HTATIP2 (HIV-1 Tat interactive protein 2, 30kDa), Equus caballus

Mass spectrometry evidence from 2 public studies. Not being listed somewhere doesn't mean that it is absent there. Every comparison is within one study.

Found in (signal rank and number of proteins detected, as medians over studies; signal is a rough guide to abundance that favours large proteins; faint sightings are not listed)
  left atrium  #2000 of 4500 (1 study)
  right atrium  #2100 of 4800 (1 study)
  common digital extensor tendon  #1900 of 3800 (1 study)
  superficial digital flexor tendon  #2300 of 4600 (1 study)
  right ventricle  #2600 of 4600 (1 study)
  left ventricle  #2600 of 4500 (1 study)
  deep digital flexor tendon  #2500 of 3900 (1 study)